B3GLCT (Beta-1,3-glucosyltransferase), Homo sapiens [Q6Y288] (entries 1 to 175 of 351)

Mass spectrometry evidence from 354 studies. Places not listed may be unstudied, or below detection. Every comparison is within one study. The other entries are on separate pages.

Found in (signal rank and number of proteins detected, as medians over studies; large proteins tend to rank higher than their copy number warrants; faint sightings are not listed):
- differentiated neurons [no. 890 of 3200 (1 study)]
- germinal vesicle oocytes [no. 1300 of 6000 (1 study)]
- 2-cell embryo [no. 1400 of 6100 (1 study)]
- cortical organoids [no. 1500 of 4900 (3 studies, 1200 to 2100)]
- left ventricle myocardium [no. 1200 of 2700 (1 study)]
- endometrium [no. 1500 of 4000 (1 study)]
- occipital cortex [no. 1500 of 3800 (1 study)]
- dermal fibroblasts [no. 1900 of 5700 (5 studies, 1200 to 3700)]
- OV231 cells [no. 2200 of 7200 (1 study)]
- THP-1 macrophages (Homo sapiens with Vaccinia virus) [no. 2200 of 7200 (1 study)]
- cultured adipocytes [no. 2100 of 6000 (1 study)]
- parietal cortex [no. 1600 of 3700 (1 study)]
- OMM2.5 cells [no. 1600 of 3400 (1 study)]
- heart left ventricle [no. 2000 of 5500 (3 studies, 1800 to 2300)]
- differentiated neural progenitor cells [no. 2100 of 5900 (1 study)]
- right ventricle myocardium [no. 1400 of 2600 (1 study)]
- HFFF-TERT fibroblasts (Homo sapiens with Human betaherpesvirus 5) [no. 2400 of 7000 (2 studies, 2000 to 2800)]
- interventricular septum [no. 2100 of 5400 (1 study)]
- TT cells [no. 2600 of 8100 (1 study)]
- skin [no. 1800 of 4100 (2 studies, 1100 to 2600)]
- Tig120 fibroblasts [no. 1700 of 3500 (1 study)]
- N/TERT-1 keratinocytes [no. 2500 of 6900 (1 study)]
- iPSC-derived astrocytes (Homo sapiens with JC polyomavirus) [no. 2600 of 7600 (1 study)]
- MEL202 R625G-DEG cells [no. 2700 of 7900 (1 study)]
- pluripotent stem cell-derived neurons [no. 1900 of 4100 (1 study)]
- HT-1080 cells [no. 2800 of 8200 (3 studies, 2200 to 4600)]
- urothelial cells [no. 2700 of 7500 (1 study)]
- HEK293T cells (Homo sapiens with Severe acute respiratory syndrome coronavirus 2) [no. 2200 of 5200 (1 study)]
- left ventricle [no. 2200 of 5000 (5 studies, 2000 to 2600)]
- urothelial cells (Homo sapiens with BK polyomavirus) [no. 2700 of 7500 (1 study)]
- temporal artery [no. 2000 of 4200 (1 study)]
- KCNR cells [no. 2900 of 8700 (1 study)]
- myotubes [no. 2200 of 4800 (1 study)]
- ARPE-19 cells [no. 2900 of 8300 (1 study)]
- white matter [no. 2700 of 6900 (1 study)]
- hTERT-BJ-5ta fibroblasts [no. 1600 of 2300 (1 study)]
- choroid plexus organoids [no. 2600 of 6300 (1 study)]
- KGN cells [no. 2100 of 4100 (3 studies, 2000 to 2400)]
- neural progenitor cells [no. 2800 of 7500 (2 studies, 2300 to 3300)]
- AML cells [no. 2600 of 6600 (1 study)]
- fibroblasts (Homo sapiens with human cytomegalovirus) [no. 2600 of 6600 (1 study)]
- medulla oblongata [no. 1800 of 2900 (1 study)]
- right atrium [no. 2400 of 5200 (2 studies, 2200 to 2600)]
- fibroblasts (Homo sapiens with Human betaherpesvirus 5) [no. 2800 of 6900 (1 study)]
- right atrial appendage [no. 2100 of 3900 (1 study)]
- frontal cortex [no. 2100 of 4100 (3 studies, 1600 to 3600)]
- HFF-1 cells (Homo sapiens with Monkeypox virus) [no. 1900 of 3000 (1 study)]
- BJ fibroblasts [no. 1700 of 2500 (1 study)]
- 1BR3-hTERT cells [no. 2900 of 7400 (1 study)]
- GAMG cells [no. 2800 of 7000 (2 studies, 2000 to 3700)]
- left atrium [no. 2500 of 5300 (1 study)]
- temporal lobe [no. 2100 of 3800 (1 study)]
- cerebellum [no. 2200 of 3900 (1 study)]
- iPSC-derived neuronal cells [no. 3100 of 7600 (1 study)]
- IMR-90 cells [no. 3000 of 7500 (1 study)]
- lentoid bodies [no. 3300 of 8700 (1 study)]
- D283 Med cells [no. 3500 of 9600 (1 study)]
- osteoblasts [no. 3000 of 7100 (1 study)]
- patient-derived glioblastoma cells [no. 2300 of 4100 (1 study)]
- BT-20 cells [no. 3300 of 8100 (1 study)]
- occipital artery [no. 2300 of 4200 (1 study)]
- LGG275 astrocytoma cells [no. 2600 of 5300 (1 study)]
- myocardium [no. 2800 of 6000 (1 study)]
- iPSC-derived astrocytes [no. 3000 of 6800 (3 studies, 2200 to 4600)]
- HLE-B3 cells [no. 2500 of 4600 (1 study)]
- SaOS-2 cells [no. 3100 of 7000 (1 study)]
- melanoma [no. 3200 of 7400 (2 studies, 1800 to 4600)]
- cervical squamous cell carcinoma cells [no. 3000 of 6300 (1 study)]
- K029A cells [no. 3000 of 6600 (1 study)]
- fibroblasts [no. 3200 of 7300 (3 studies, 3000 to 3300)]
- UPMM2 cells [no. 2100 of 3000 (1 study)]
- articular chondrocytes [no. 3200 of 7200 (1 study)]
- SH-SY5Y cells [no. 3400 of 8000 (10 studies, middle half 3200 to 4500)]
- cartilage chondrocytes [no. 2100 of 3100 (1 study)]
- mesangial cells [no. 3200 of 6800 (1 study)]
- endothelial colony forming cells [no. 3500 of 8300 (1 study)]
- PANC-1 cells [no. 3400 of 7800 (3 studies, 3000 to 4100)]
- coronary artery smooth muscle cells [no. 2400 of 3800 (1 study)]
- LM2 cells [no. 3300 of 7400 (1 study)]
- mammary epithelial and breast cancer cell lines [no. 2500 of 4300 (1 study)]
- glioblastoma tumor [no. 2200 of 3100 (1 study)]
- fibroblasts (Homo sapiens with Murine respirovirus) [no. 3400 of 7300 (1 study)]
- heart [no. 2600 of 4200 (1 study)]
- WM239A cells [no. 3300 of 7200 (1 study)]
- synovial membrane [no. 3300 of 7000 (1 study)]
- skin fibroblasts [no. 2700 of 4500 (3 studies, 2300 to 3100)]
- RKO cells [no. 3100 of 5900 (1 study)]
- HFFF2 cells (Homo sapiens with Human betaherpesvirus 5) [no. 3400 of 6800 (1 study)]
- subcutaneous adipose tissue [no. 2600 of 3900 (1 study)]
- nasal mucosa [no. 2600 of 4000 (1 study)]
- RPE1 cells [no. 3000 of 5100 (2 studies, 2500 to 3400)]
- granulosa cells [no. 2800 of 4600 (1 study)]
- THP-1 macrophages [no. 3100 of 5500 (3 studies, 2500 to 3200)]
- diffuse intrinsic pontine glioma cells [no. 2700 of 4100 (1 study)]
- umbilical vein endothelial cells [no. 3200 of 5900 (3 studies, 3200 to 4500)]
- A-498 cells [no. 3600 of 7400 (1 study)]
- iPSC-derived cardiomyocytes [no. 3400 of 6500 (3 studies, 2800 to 6100)]
- neural stem cells [no. 3900 of 8400 (2 studies, 3800 to 4000)]
- embryonic stem cells [no. 4100 of 9300 (2 studies, 2300 to 5800)]
- liver endothelial cells [no. 3900 of 8400 (1 study)]
- HAP1 cells [no. 3900 of 8500 (2 studies, 3000 to 4800)]
- renal proximal tubular epithelial cells (Homo sapiens with BK polyomavirus) [no. 3700 of 7500 (1 study)]
- microglia [no. 3600 of 7200 (1 study)]
- Hs 578T cells [no. 3200 of 5500 (1 study)]
- SUM159PT cells [no. 3400 of 6200 (2 studies, 2500 to 4200)]
- MDA-MB-468 cells [no. 4500 of 11000 (1 study)]
- OV81.2 cells [no. 3700 of 7200 (1 study)]
- PEO1 cells [no. 3400 of 6300 (1 study)]
- AsPC-1 cells [no. 2700 of 4000 (1 study)]
- cancer-associated fibroblasts [no. 3600 of 6700 (2 studies, 3000 to 4200)]
- iPSC-derived dopaminergic neurons [no. 4100 of 8800 (1 study)]
- astrocytes [no. 3300 of 5600 (1 study)]
- prefrontal cortex [no. 4100 of 8500 (1 study)]
- cancer cell lines [no. 3600 of 6600 (1 study)]
- blood outgrowth endothelial cells [no. 4000 of 8300 (1 study)]
- iPSC-derived endothelial cells [no. 3600 of 6700 (1 study)]
- bone marrow mesenchymal stromal cells [no. 3400 of 5800 (1 study)]
- cerebral cortex [no. 3300 of 5600 (3 studies, 2100 to 3700)]
- monocyte-derived macrophages [no. 3300 of 5600 (2 studies, 2900 to 3800)]
- iPSC-derived myoblasts [no. 3400 of 5700 (1 study)]
- renal proximal tubular epithelial cells [no. 3900 of 7500 (1 study)]
- U2OS cells [no. 3800 of 7000 (10 studies, middle half 3400 to 4700)]
- pancreatic cancer cells [no. 3200 of 5100 (2 studies, 2500 to 3900)]
- HEK293T cells [no. 3800 of 7000 (17 studies, middle half 3300 to 4600)]
- hippocampal graft (Homo sapiens with Mus musculus) [no. 4000 of 7600 (1 study)]
- synovial fibroblasts [no. 3500 of 6000 (1 study)]
- glioblastoma cells [no. 4200 of 8700 (2 studies, 3500 to 5000)]
- iPSC-derived midbrain dopaminergic neurons [no. 3800 of 6800 (2 studies, 3600 to 4000)]
- midbrain organoids [no. 3600 of 6300 (1 study)]
- endothelial cells [no. 3000 of 4300 (1 study)]
- iPSC-derived neural cells [no. 4200 of 8300 (1 study)]
- SW1990 cells [no. 3900 of 7000 (1 study)]
- Calu-3 cells (Homo sapiens with Severe acute respiratory syndrome coronavirus 2) [no. 3500 of 5700 (2 studies, 2700 to 4300)]
- prostate cancer organoids [no. 3900 of 7100 (1 study)]
- iPSC-derived macrophages [no. 4400 of 9100 (1 study)]
- HFFF-TERT fibroblasts (Homo sapiens with Vaccinia virus) [no. 3900 of 6900 (2 studies, 3500 to 4300)]
- HFFF-TERT fibroblasts [no. 3900 of 6900 (2 studies, 3500 to 4300)]
- dermal lymphatic endothelial cells [no. 3200 of 4600 (1 study)]
- GP2d cells [no. 3800 of 6700 (1 study)]
- cerebral organoids [no. 3900 of 6800 (5 studies, 540 to 4400)]
- MAST109 cells [no. 4400 of 8700 (1 study)]
- HaCaT cells (Homo sapiens with Human alphaherpesvirus 1) [no. 3800 of 6600 (1 study)]
- HFFF-TERT fibroblasts (Homo sapiens with human cytomegalovirus) [no. 3600 of 5800 (1 study)]
- 1321N1 cells [no. 4900 of 11000 (1 study)]
- A431 cells [no. 4200 of 8000 (2 studies, 3100 to 5400)]
- bladder cancer cell lines [no. 3300 of 4900 (1 study)]
- NCI-H1568 cells [no. 4000 of 7200 (1 study)]
- bronchial epithelial cells (Homo sapiens with Severe acute respiratory syndrome-related coronavirus) [no. 3500 of 5400 (1 study)]
- astrocytes (Homo sapiens with Human immunodeficiency virus 1 with Severe acute respiratory syndrome coronavirus 2) [no. 3600 of 5600 (1 study)]
- thoracic aorta [no. 4000 of 6800 (1 study)]
- NCI-H660 cells [no. 4700 of 9500 (1 study)]
- A549-ACE2 cells (Homo sapiens with Severe acute respiratory syndrome-related coronavirus) [no. 3600 of 5700 (1 study)]
- iPSC-derived cardiac cells [no. 4000 of 6800 (1 study)]
- Mast97 cells [no. 4500 of 8700 (1 study)]
- HEK293 cells [no. 4100 of 7100 (21 studies, middle half 3400 to 4500)]
- organotypic epidermis [no. 4000 of 6700 (1 study)]
- giant cell tumor of bone cells [no. 4100 of 7000 (1 study)]
- Flp-In 293 cells [no. 4200 of 7700 (1 study)]
- SW480 cells [no. 4400 of 8200 (4 studies, 2800 to 5200)]
- A549-ACE2 cells (Homo sapiens with Severe acute respiratory syndrome coronavirus 2) [no. 3800 of 6000 (2 studies, 3400 to 4100)]
- OVCAR-8 cells [no. 3800 of 6000 (1 study)]
- SCaBER cells [no. 3600 of 5400 (1 study)]
- LX-2 cells [no. 4200 of 7300 (2 studies, 3700 to 4700)]
- astrocytes (Homo sapiens with Severe acute respiratory syndrome coronavirus 2) [no. 3700 of 5600 (1 study)]
- K562 cells [no. 4300 of 7500 (2 studies, 4000 to 4500)]
- anterior lens capsule [no. 3600 of 5500 (1 study)]
- hTERT RPE-1 cells [no. 4400 of 7800 (2 studies, 4300 to 4500)]
- pancreatic tumor [no. 4500 of 8200 (2 studies, 3900 to 5100)]
- SK-MEL-147 cells [no. 4400 of 8000 (1 study)]
- aortic endothelial cells [no. 4600 of 8600 (1 study)]
- MM.1S cells [no. 4500 of 8300 (1 study)]
- U251 cells [no. 3600 of 5200 (1 study)]
- cholangiocytes [no. 4300 of 7500 (1 study)]
- hESC-derived organoids [no. 4200 of 7200 (1 study)]
- HaCaT cells [no. 4100 of 6600 (1 study)]